# Arabidopsis thaliana ERDJ2B DnaJ protein ERDJ2B

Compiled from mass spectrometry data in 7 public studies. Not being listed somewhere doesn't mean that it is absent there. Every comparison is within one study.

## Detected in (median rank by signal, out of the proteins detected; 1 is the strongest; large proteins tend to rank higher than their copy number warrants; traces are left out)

seedling: no. 2600 of 4400 (4 studies, 1800 to 3400)
seed: no. 4200 of 7800 (1 study)

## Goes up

pNHP1 line vs wild type — leaves of 28-day-old Arabidopsis thaliana plants — 3.2× (n=3)
pNHP2 line vs wild type — leaves of 28-day-old Arabidopsis thaliana plants — 2.6× (n=3)

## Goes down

nitrogen starvation vs control with nitrogen — Arabidopsis thaliana Col-0 plants — 1.9× (n=4)
nitrogen starvation vs control with nitrogen, in atg7 knockout — Arabidopsis thaliana plants — 2.7× (n=4)
carbon starvation vs control with carbon, in atg8 nine-gene mutant — Arabidopsis thaliana plants — 1.7× (n=4)
nitrogen starvation vs control with nitrogen, in atg8 nine-gene mutant — Arabidopsis thaliana plants — 2.5× (n=4)